# Rattus norvegicus Cabin1 (Calcineurin-binding protein cabin-1)

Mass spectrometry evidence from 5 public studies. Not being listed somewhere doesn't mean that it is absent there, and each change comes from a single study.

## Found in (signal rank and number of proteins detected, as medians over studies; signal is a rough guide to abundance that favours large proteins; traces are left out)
- INS-1 832/13 cells: rank 2000 of 3200 (1 study)
- INS-1E cells: rank 3700 of 10000 (1 study)
- bone marrow mesenchymal stromal cells: rank 4500 of 7300 (1 study)

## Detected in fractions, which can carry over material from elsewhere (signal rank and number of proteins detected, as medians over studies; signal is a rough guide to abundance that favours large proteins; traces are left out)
- INS-1E cells, nucleus: rank 1700 of 9300 (1 study)
- INS-1E cells, membranes: rank 2200 of 9300 (1 study)

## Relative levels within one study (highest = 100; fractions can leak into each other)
- fractions of INS-1E cells: nucleus 100, membranes 63, whole 31, cytoplasm 16

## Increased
- NHE6 knockout vs wild type, in hippocampus of 8.5-month-old male rats: 1.5-fold (n=7)

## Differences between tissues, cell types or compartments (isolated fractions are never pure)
- cytoplasm vs total lysate, in Rattus norvegicus INS-1E cells: 2.6-fold lower (n=3)
- membrane fraction vs total lysate, in Rattus norvegicus INS-1E cells: 1.7-fold higher (n=3)
- nucleus vs total lysate, in Rattus norvegicus INS-1E cells: 3.1-fold higher (n=3)

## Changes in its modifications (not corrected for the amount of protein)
- T1927 phosphorylation (O88480): cyclosporine A (3 days) vs saline vehicle, in kidney of Wistar rats: 1.6-fold higher (n=4)
- T1927 phosphorylation (O88480): cyclosporine A (3 weeks) vs saline vehicle, in kidney of Wistar rats: 1.7-fold higher (n=4)